SNRNP70 Small nuclear ribonucleoprotein U1 subunit 70, Chlorocebus sabaeus

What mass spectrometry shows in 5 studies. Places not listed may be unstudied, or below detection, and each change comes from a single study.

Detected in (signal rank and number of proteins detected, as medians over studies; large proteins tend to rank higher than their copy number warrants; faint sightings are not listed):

- COS-7 cells	#150 of 7900 (1 study)
- Vero E6 cells (Chlorocebus sabaeus with Severe acute respiratory syndrome coronavirus 2)	#570 of 4300 (4 studies, 280 to 1000)
- Vero E6 cells	#660 of 5100 (2 studies, 170 to 1100)